Cbr4 – 3-ketoacyl-[acyl-carrier-protein] reductase beta subunit in Mesocricetus auratus

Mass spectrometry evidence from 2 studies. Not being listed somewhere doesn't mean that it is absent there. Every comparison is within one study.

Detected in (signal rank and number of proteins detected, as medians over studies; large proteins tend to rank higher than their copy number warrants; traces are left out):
• BHK-21 cells — #2600 of 7000 (1 study)
• inferior colliculus — #2600 of 5000 (1 study)

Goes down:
• 4 °C cold exposure vs 37 °C [hamster BHK-21 fibroblast cells]: 1.4× (n=4)